Title: Gallus gallus SEPSECS O-phosphoseryl-tRNA(Sec) selenium transferase

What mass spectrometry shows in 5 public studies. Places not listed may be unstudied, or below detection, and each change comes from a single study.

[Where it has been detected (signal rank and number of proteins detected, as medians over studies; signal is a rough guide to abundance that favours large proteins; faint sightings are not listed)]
midbrain  no. 820 of 5800 (1 study)
liver  no. 2400 of 5300 (1 study)
bursa of Fabricius (Gallus gallus with Reticuloendotheliosis virus)  no. 2500 of 5600 (1 study)
chondrogenic micromass culture  no. 2800 of 5900 (1 study)
DT40 cells  no. 3600 of 6100 (1 study)

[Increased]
chondrogenic micromass cultures from chicken embryonic limb bud chondroprogenitor cells; day 15 vs day 1 of chondrogenic culture: 1.5-fold (n=3)
chondrogenic micromass cultures from chicken embryonic limb bud chondroprogenitor cells; day 6 vs day 1 of chondrogenic culture: 2.5-fold (n=3)